Title: Oryza sativa RPL5A Large ribosomal subunit protein uL18z [Q0JGY1]

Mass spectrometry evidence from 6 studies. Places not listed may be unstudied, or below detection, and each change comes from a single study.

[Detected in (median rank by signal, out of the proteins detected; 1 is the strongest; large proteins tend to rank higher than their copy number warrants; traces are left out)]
* seed | #110 of 6000 (1 study)
* leaf | #370 of 6800 (4 studies, 230 to 3700)
* cultured cells | #1300 of 1900 (1 study)
* shoot (Oryza sativa with Rhizoctonia solani) | #2300 of 4300 (1 study)
* shoot | #2400 of 4300 (1 study)

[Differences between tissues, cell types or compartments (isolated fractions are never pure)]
* seed vs leaf — Oryza sativa — 3.4× higher (n=3)